== GLYI8, Expressed protein, Arabidopsis thaliana ==

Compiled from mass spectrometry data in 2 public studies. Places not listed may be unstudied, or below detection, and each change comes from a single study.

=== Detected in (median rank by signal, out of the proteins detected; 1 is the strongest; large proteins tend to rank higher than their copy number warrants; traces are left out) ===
* seed  no. 1200 of 7800 (1 study)

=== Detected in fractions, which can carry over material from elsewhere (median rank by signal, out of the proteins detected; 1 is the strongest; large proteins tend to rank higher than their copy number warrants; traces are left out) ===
* seed, polysomes  no. 1100 of 5300 (1 study)
* seed, monosomes  no. 1400 of 6300 (1 study)

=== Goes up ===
* imbibed (48 h) vs after-ripened seeds, monosomal fraction, in seeds of Arabidopsis thaliana accession Cvi-0: 3.3× (n=3)
* Cvi-0 vs Col-0, imbibed seeds, monosomal fraction, in seeds of Arabidopsis thaliana accession Cvi-0 vs seeds of Arabidopsis thaliana accession Col-0: 10× (n=3)
* Cvi-0 vs Col-0, imbibed seeds, polysomal fraction, in seeds of Arabidopsis thaliana accession Cvi-0 vs seeds of Arabidopsis thaliana accession Col-0: quantified only in Cvi IM poly (n=3)

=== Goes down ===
* imbibed (48 h) vs freshly harvested seeds, polysomal fraction, in seeds of Arabidopsis thaliana accession Col-0: quantified only in Col FH poly (n=3)